Title: msh-2, MSH (MutS Homolog) family in Caenorhabditis elegans

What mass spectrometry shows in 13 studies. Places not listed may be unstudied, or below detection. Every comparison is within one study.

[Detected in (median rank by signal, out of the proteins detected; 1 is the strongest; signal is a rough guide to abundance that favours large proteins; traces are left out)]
* young adult  rank 2400 of 5200 (2 studies, 2300 to 2400)
* whole animal  rank 2600 of 5000 (3 studies, 2200 to 3200)
* whole organism  rank 2800 of 4500 (2 studies, 2500 to 3200)
* whole body  rank 3300 of 5100 (3 studies, 2900 to 3400)

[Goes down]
* whole L1 larvae of Caenorhabditis elegans (wild type N2); UV-B (60 mJ/cm2, 6 h) vs mock treatment: 2.1x (n=5)
* whole L1 larvae of Caenorhabditis elegans lin-52(n771) mutants; UV-B (60 mJ/cm2, 6 h) vs mock treatment: 2.1x (n=5)
* whole adult C. elegans worms; daf-2(e1370) vs wild type, both at day 15 of adulthood: quantified only in WT day 15 (n=4)

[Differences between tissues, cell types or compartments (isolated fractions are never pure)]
* Caenorhabditis elegans; gonad vs intestine, tissue pooled from five worms: quantified only in gonad, 5 worms (n=4)